A4GTA7 (Cathepsin B-like cysteine protease form 1) in Ixodes ricinus

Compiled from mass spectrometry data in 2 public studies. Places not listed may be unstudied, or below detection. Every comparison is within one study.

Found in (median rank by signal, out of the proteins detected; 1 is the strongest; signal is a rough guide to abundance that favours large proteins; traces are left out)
midgut — #580 of 1100 (1 study)

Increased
two days of feeding vs unfed, in midgut of Ixodes ricinus nymphs: quantified only in 2 days fed (n=3)
5 days of feeding vs unfed, in midgut of adult female Ixodes ricinus ticks: 3.2x (n=3)